Sus scrofa CASP4 – Caspase

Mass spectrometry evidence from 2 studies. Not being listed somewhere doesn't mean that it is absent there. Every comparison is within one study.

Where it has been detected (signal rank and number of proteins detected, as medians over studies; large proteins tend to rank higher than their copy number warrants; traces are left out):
- right atrium	#2600 of 5200 (1 study)
- left atrium	#2600 of 5200 (1 study)
- left ventricle	#2900 of 5000 (1 study)
- pancreatic ductal organoids	#5400 of 8300 (1 study)